**Plasmodium falciparum PF3D7_1312100, GYF domain-containing protein, putative**

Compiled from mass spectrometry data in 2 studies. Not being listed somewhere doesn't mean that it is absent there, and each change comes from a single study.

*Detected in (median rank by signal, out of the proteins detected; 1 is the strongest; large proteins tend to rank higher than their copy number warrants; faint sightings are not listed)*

* gametocytes | no. 2000 of 4300 (1 study)
* cultured cells | no. 2400 of 4100 (1 study)
* asexual blood stage (Plasmodium falciparum with Homo sapiens) | no. 3700 of 5900 (1 study)